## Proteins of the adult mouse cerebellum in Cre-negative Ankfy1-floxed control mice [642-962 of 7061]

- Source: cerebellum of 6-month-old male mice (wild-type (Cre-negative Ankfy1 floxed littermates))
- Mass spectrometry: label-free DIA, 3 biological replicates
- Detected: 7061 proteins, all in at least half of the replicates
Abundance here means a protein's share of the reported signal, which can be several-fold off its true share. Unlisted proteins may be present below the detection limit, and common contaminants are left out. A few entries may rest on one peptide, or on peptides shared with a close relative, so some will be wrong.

Hnrnpul2 [Q00PI9]: 0.02%; Rpl28 [P41105]: 0.02%; Trappc6b [Q9D289]: 0.02%; Rpl26 [P61255]: 0.02%; Cct8 [P42932]: 0.02%; Epb41l1 [Q9Z2H5]: 0.02%; Rpl11 [Q9CXW4]: 0.02%; Idh3g [P70404]: 0.02%; Tomm70 [Q9CZW5]: 0.02%; Eloc [P83940]: 0.02%; Nsfl1c [Q9CZ44]: 0.02%; Npm1 [Q61937]: 0.02%; Rpsa [P14206]: 0.02%; Ankdd1b [Q14DN9]: 0.02%; Atp5f1e [P56382]: 0.02%; Psat1 [Q99K85]: 0.02%; Clmn [Q8C5W0]: 0.019%; Ap1b1 [O35643]: 0.019%; Hnrnpab [Q99020]: 0.019%; Hibadh [Q99L13]: 0.019%; Vcan [Q62059]: 0.019%; Tcp1 [P11983]: 0.019%; Rpl4 [Q9D8E6]: 0.019%; Syt12 [Q920N7]: 0.019%; Ttc7b [E9Q6P5]: 0.019%; Timm9 [Q9WV98]: 0.019%; Ppa1 [Q9D819]: 0.019%; Dao [P18894]: 0.019%; Pabpc1 [P29341]: 0.019%.
Psmb2 [Q9R1P3]: 0.019%; Sh3glb2 [Q8R3V5]: 0.019%; Dnaja2 [Q9QYJ0]: 0.019%; Aldh1a1 [P24549]: 0.019%; Als2 [Q920R0]: 0.019%; Cyrib [Q921M7]: 0.019%; Tmod2 [Q9JKK7]: 0.019%; Cap2 [Q9CYT6]: 0.019%; Rab21 [P35282]: 0.019%; Grm1 [P97772]: 0.019%; Vps35 [Q9EQH3]: 0.019%; Arf6 [P62331]: 0.019%; Rpl10a [P53026]: 0.019%; Naxe [Q8K4Z3]: 0.019%; Pdxk [Q8K183]: 0.019%; Cep76 [Q0VEJ0]: 0.019%; Ppib [P24369]: 0.019%; Mapre2 [Q8R001]: 0.019%; Rab18 [P35293]: 0.018%; Gnb5 [P62881]: 0.018%; Rpl14 [Q9CR57]: 0.018%; Ganab [Q8BHN3]: 0.018%; Ncdn [Q9Z0E0]: 0.018%; Rps4x [P62702]: 0.018%; Kiaa0513 [Q8R0A7]: 0.018%; Gstm2 [P15626]: 0.018%; Khdrbs1 [Q60749]: 0.018%; Lancl1 [O89112]: 0.018%; Mpp2 [Q9WV34]: 0.018%.
Decr1 [Q9CQ62]: 0.018%; Tst [P52196]: 0.018%; Myef2 [Q8C854]: 0.018%; Mtnd1 [P03888]: 0.018%; Sdr39u1 [Q5M8N4]: 0.018%; Dctn3 [Q9Z0Y1]: 0.018%; Vapa [Q9WV55]: 0.018%; Fabp5 [Q05816]: 0.018%; Fubp1 [Q91WJ8]: 0.018%; Dars1 [Q922B2]: 0.018%; Pdhx [Q8BKZ9]: 0.018%; Rps19 [Q9CZX8]: 0.018%; Pgd [Q9DCD0]: 0.018%; Kif5c [P28738]: 0.018%; Scp2 [P32020]: 0.018%; Prkacb [P68181]: 0.018%; Glod4 [Q9CPV4]: 0.018%; Rpl15 [Q9CZM2]: 0.018%; Vat1l [Q80TB8]: 0.018%; Sub1 [P11031]: 0.018%; Mrpl2 [Q9D773]: 0.018%; Dtd1 [Q9DD18]: 0.018%; Slc4a10 [Q5DTL9]: 0.018%; Rpl23 [P62830]: 0.018%; Rpl5 [P47962]: 0.018%; Ppp1cb [P62141]: 0.018%; Rps2 [P25444]: 0.017%; Ndufa11 [Q9D8B4]: 0.017%; Arl8b [Q9CQW2]: 0.017%.
Rpl34 [Q9D1R9]: 0.017%; Negr1 [Q80Z24]: 0.017%; Cyfip2 [Q5SQX6]: 0.017%; Bpnt1 [Q9Z0S1]: 0.017%; Adh5 [P28474]: 0.017%; Rph3a [P47708]: 0.017%; Phyhipl [Q8BGT8]: 0.017%; Erlin2 [Q8BFZ9]: 0.017%; Aldh1l1 [Q8R0Y6]: 0.017%; Tbc1d17 [Q8BYH7]: 0.017%; Septin5 [Q9Z2Q6]: 0.017%; Add2 [Q9QYB8]: 0.017%; Rplp0 [P14869]: 0.017%; Snx12 [O70493]: 0.017%; Ckap5 [A2AGT5]: 0.017%; Ranbp1 [P34022]: 0.017%; Cyb5r3 [Q9DCN2]: 0.017%; Cryab [P23927]: 0.017%; Pgls [Q9CQ60]: 0.017%; Ehd1 [Q9WVK4]: 0.017%; Ak3 [Q9WTP7]: 0.017%; Idh1 [O88844]: 0.016%; Rufy3 [Q9D394]: 0.016%; Rpl35 [Q6ZWV7]: 0.016%; Adam22 [Q9R1V6]: 0.016%; Skt [A2AQ25]: 0.016%; Ahcy [P50247]: 0.016%; Psma7 [Q9Z2U0]: 0.016%; Ppp2r2a [Q6P1F6]: 0.016%.
Acyp2 [P56375]: 0.016%; Cmpk1 [Q9DBP5]: 0.016%; Gpr37l1 [Q99JG2]: 0.016%; Pfkp [Q9WUA3]: 0.016%; Ptbp2 [Q91Z31]: 0.016%; Tecr [Q9CY27]: 0.016%; Nars1 [Q8BP47]: 0.016%; Them4 [Q3UUI3]: 0.016%; Rps21 [Q9CQR2]: 0.016%; Aars1 [Q8BGQ7]: 0.016%; Myh9 [Q8VDD5]: 0.016%; Cntnap2 [Q9CPW0]: 0.016%; Ppp3cb [P48453]: 0.016%; Mapre3 [Q6PER3]: 0.016%; Tjp2 [Q9Z0U1]: 0.016%; Gria4 [Q9Z2W8]: 0.016%; Hprt1 [P00493]: 0.016%; Coro1a [O89053]: 0.016%; Pafah1b3 [Q61205]: 0.016%; Psd3 [Q2PFD7]: 0.016%; Tmx2 [Q9D710]: 0.016%; Sf3b1 [Q99NB9]: 0.016%; Lap3 [Q9CPY7]: 0.016%; Bsn [O88737]: 0.016%; Farp1 [F8VPU2]: 0.016%; Dpysl5 [Q9EQF6]: 0.016%; Naca [P70670]: 0.016%; Rpl29 [P47915]: 0.016%; Ca7 [Q9ERQ8]: 0.016%.
Ndufc2 [Q9CQ54]: 0.015%; Ctbp1 [O88712]: 0.015%; Gng3 [P63216]: 0.015%; Nutf2 [P61971]: 0.015%; Hagh [Q99KB8]: 0.015%; Dbnl [Q62418]: 0.015%; Cbr1 [P48758]: 0.015%; Clic4 [Q9QYB1]: 0.015%; Rogdi [Q3TDK6]: 0.015%; Sec22b [O08547]: 0.015%; Aldh7a1 [Q9DBF1]: 0.015%; Fbxo2 [Q80UW2]: 0.015%; Rgs8 [Q8BXT1]: 0.015%; Cyth1 [Q9QX11]: 0.015%; Gprin1 [Q3UNH4]: 0.015%; Prpsap2 [Q8R574]: 0.015%; Kcnd2 [Q9Z0V2]: 0.015%; Rmdn3 [Q3UJU9]: 0.015%; Atp6ap2 [Q9CYN9]: 0.015%; Rab6b [P61294]: 0.015%; Psma5 [Q9Z2U1]: 0.015%; Nucks1 [Q80XU3]: 0.015%; Napa [Q9DB05]: 0.015%; Cttn [Q60598]: 0.015%; Ncs1 [Q8BNY6]: 0.015%; Cd82 [P40237]: 0.015%; Aldh9a1 [Q9JLJ2]: 0.015%; Etfdh [Q921G7]: 0.015%; U2af1 [Q9D883]: 0.015%.
S1pr1 [O08530]: 0.015%; Pcsk1n [Q9QXV0]: 0.015%; Acads [Q07417]: 0.015%; Gak [Q99KY4]: 0.015%; Sptb [P15508]: 0.015%; Plec [Q9QXS1]: 0.015%; Nebl [Q9DC07]: 0.015%; Synj1 [Q8CHC4]: 0.015%; Basp1 [Q91XV3]: 0.015%; Eef1d [P57776]: 0.015%; Gpx4 [O70325]: 0.015%; Mpc2 [Q9D023]: 0.015%; Mgst3 [Q9CPU4]: 0.014%; Gltp [Q9JL62]: 0.014%; Nckap1 [P28660]: 0.014%; Cd200 [O54901]: 0.014%; Ermp1 [Q3UVK0]: 0.014%; Hnrnpdl [Q9Z130]: 0.014%; Acta1 [P68134]: 0.014%; Ddx3x [Q62167]: 0.014%; Cdkn1b [P46414]: 0.014%; Slc44a1 [Q6X893]: 0.014%; Nudc [O35685]: 0.014%; Map1lc3a [Q91VR7]: 0.014%; Bcap31 [Q61335]: 0.014%; Scamp1 [Q8K021]: 0.014%; Tmem163 [Q8C996]: 0.014%; Acot1 [O55137]: 0.014%; Naa15 [Q80UM3]: 0.014%.
Hacd3 [Q8K2C9]: 0.014%; Marcksl1 [P28667]: 0.014%; Ddx6 [P54823]: 0.014%; Mt-Cyb [P00158]: 0.014%; Atox1 [O08997]: 0.014%; Nipbl [Q6KCD5]: 0.014%; Psma4 [Q9R1P0]: 0.014%; Necap1 [Q9CR95]: 0.014%; Aak1 [Q3UHJ0]: 0.014%; Hnrnpc [Q9Z204]: 0.014%; Ndufa5 [Q9CPP6]: 0.014%; Tsn [Q62348]: 0.014%; Cdc42 [P60766]: 0.014%; Gsto1 [O09131]: 0.014%; Ndufb7 [Q9CR61]: 0.014%; Rtcb [Q99LF4]: 0.014%; Opa1 [P58281]: 0.014%; Rpl36 [P47964]: 0.014%; Oxr1 [Q4KMM3]: 0.014%; Sfxn1 [Q99JR1]: 0.014%; Gmps [Q3THK7]: 0.014%; Ddah2 [Q99LD8]: 0.014%; Palm [Q9Z0P4]: 0.014%; Gphn [Q8BUV3]: 0.014%; Ftl1 [P29391]: 0.014%; Dhx9 [O70133]: 0.014%; Gmfb [Q9CQI3]: 0.014%; Rpl30 [P62889]: 0.014%; Gabra1 [P62812]: 0.014%.
Gsn [P13020]: 0.014%; Psma3 [O70435]: 0.014%; Rps3a [P97351]: 0.014%; Phpt1 [Q9DAK9]: 0.014%; Ube2m [P61082]: 0.014%; Acad8 [Q9D7B6]: 0.014%; Tmprss13 [Q5U405]: 0.014%; Ube2k [P61087]: 0.013%; Inpp1 [P49442]: 0.013%; Srsf6 [Q3TWW8]: 0.013%; Kpnb1 [P70168]: 0.013%; Fam162a [Q9D6U8]: 0.013%; Lta4h [P24527]: 0.013%; Get3 [O54984]: 0.013%; Elavl4 [Q61701]: 0.013%; Abi1 [Q8CBW3]: 0.013%; Adsl [P54822]: 0.013%; Tfam [P40630]: 0.013%; Camk4 [P08414]: 0.013%; Arl3 [Q9WUL7]: 0.013%; Gria1 [P23818]: 0.013%; Cops2 [P61202]: 0.013%; Pip4k2a [O70172]: 0.013%; Pdk2 [Q9JK42]: 0.013%; Kcnab2 [P62482]: 0.013%; Acadm [P45952]: 0.013%; Rgs7 [O54829]: 0.013%; Pfdn1 [Q9CWM4]: 0.013%; Caskin1 [Q6P9K8]: 0.013%.
Slc1a2 [P43006]: 0.013%; Capn2 [O08529]: 0.013%; Cap1 [P40124]: 0.013%; Praf2 [Q9JIG8]: 0.013%; Nrcam [Q810U4]: 0.013%; Gad2 [P48320]: 0.013%; Prxl2b [Q9DB60]: 0.013%; Banf1 [O54962]: 0.013%; Mien1 [Q9CQ86]: 0.013%; Arfgap1 [Q9EPJ9]: 0.013%; Mpst [Q99J99]: 0.013%; Cct6a [P80317]: 0.013%; Fkbp4 [P30416]: 0.013%; Ptma [P26350]: 0.013%; Lgals1 [P16045]: 0.013%; Fxyd6 [Q9D164]: 0.013%; Gad1 [P48318]: 0.013%; Cacng2 [O88602]: 0.013%; Srsf2 [Q62093]: 0.013%; Ola1 [Q9CZ30]: 0.013%; Scn2a [B1AWN6]: 0.013%; Arpc5 [Q9CPW4]: 0.013%; Tbcb [Q9D1E6]: 0.013%; Ablim1 [Q8K4G5]: 0.013%; Ahsa1 [Q8BK64]: 0.013%; Coro2b [Q8BH44]: 0.013%; Wars1 [P32921]: 0.013%; Eif4a3 [Q91VC3]: 0.013%; Tomm5 [B1AXP6]: 0.013%.
Rapgef4 [Q9EQZ6]: 0.012%; Psmd6 [Q99JI4]: 0.012%; Oat [P29758]: 0.012%; Rbm3 [O89086]: 0.012%; Alyref [O08583]: 0.012%; Adk [P55264]: 0.012%; Grhpr [Q91Z53]: 0.012%; Tppp3 [Q9CRB6]: 0.012%; Arhgef33 [Q8BW86]: 0.012%; Tktl1 [Q99MX0]: 0.012%; Cadps2 [Q8BYR5]: 0.012%; Wdr7 [Q920I9]: 0.012%; Map2k4 [P47809]: 0.012%; Cops4 [O88544]: 0.012%; Ttll12 [Q3UDE2]: 0.012%; Synpo [Q8CC35]: 0.012%; Ptpn11 [P35235]: 0.012%; Cct5 [P80316]: 0.012%; Hdac2 [P70288]: 0.012%; Acsf2 [Q8VCW8]: 0.012%; Trim2 [Q9ESN6]: 0.012%; Hsd17b4 [P51660]: 0.012%; Nfib [P97863]: 0.012%; Purb [O35295]: 0.012%; Chchd6 [Q91VN4]: 0.012%; Atp6ap1 [Q9R1Q9]: 0.012%; Gabrb3 [P63080]: 0.012%; Epdr1 [Q99M71]: 0.012%; Ppp5c [Q60676]: 0.012%.
Gap43 [P06837]: 0.012%; Spr [Q64105]: 0.012%.